Title: Annexin (anxa1.2.S) in Xenopus laevis

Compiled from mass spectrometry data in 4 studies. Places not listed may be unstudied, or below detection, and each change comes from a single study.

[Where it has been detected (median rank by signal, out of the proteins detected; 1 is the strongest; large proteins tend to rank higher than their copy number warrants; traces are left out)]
* oocytes  rank 170 of 5100 (1 study)
* D11 blastomere  rank 300 of 430 (1 study)
* animal cap blastomeres  rank 430 of 740 (1 study)

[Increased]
* dexamethasone (48 h) vs not induced — Xenopus laevis A6-MCI kidney epithelial cells (inducible Multicilin) — 1.9× (n=3)
* dexamethasone (72 h) vs not induced — Xenopus laevis A6-MCI kidney epithelial cells (inducible Multicilin) — 2.6× (n=3)